== Plasmodium falciparum PF3D7_1022500 Citrate synthase ==

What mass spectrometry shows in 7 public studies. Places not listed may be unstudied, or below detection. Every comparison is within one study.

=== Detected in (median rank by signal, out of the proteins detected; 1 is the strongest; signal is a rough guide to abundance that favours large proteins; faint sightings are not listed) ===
  stage V gametocytes: no. 360 of 2300 (1 study)
  gametocytes: no. 650 of 4300 (1 study)
  asexual blood stage (Plasmodium falciparum with Homo sapiens): no. 1500 of 5900 (1 study)
  cultured cells: no. 1300 of 3800 (2 studies, 1100 to 1600)
  cultured cells (Plasmodium falciparum with Homo sapiens): no. 1100 of 2500 (1 study)

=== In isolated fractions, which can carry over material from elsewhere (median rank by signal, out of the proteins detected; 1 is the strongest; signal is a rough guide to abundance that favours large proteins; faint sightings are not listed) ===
  gametocytes, 35-45% sucrose fraction: no. 220 of 1700 (1 study)
  gametocytes, 45-60% sucrose fraction: no. 240 of 1700 (1 study)
  gametocytes, 25-35% sucrose fraction: no. 270 of 1600 (1 study)

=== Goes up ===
  Plasmodium falciparum IGP2 gametocytes in cultured human red blood cells; DPL deletion vs wild type, day 6: 1.6-fold (n=4)

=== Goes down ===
  Plasmodium falciparum parasites in cultured human red blood cells, whole cell lysate; GID2 knockout vs wild type: 1.8-fold (n=5)

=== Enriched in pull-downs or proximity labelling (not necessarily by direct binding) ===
  anti-FLAG pull-downs from stage V gametocytes of Plasmodium falciparum NF54/iGP2; Pfs230-FLAG pull-down vs wild-type (untagged) pull-down: 2.5-fold (n=3)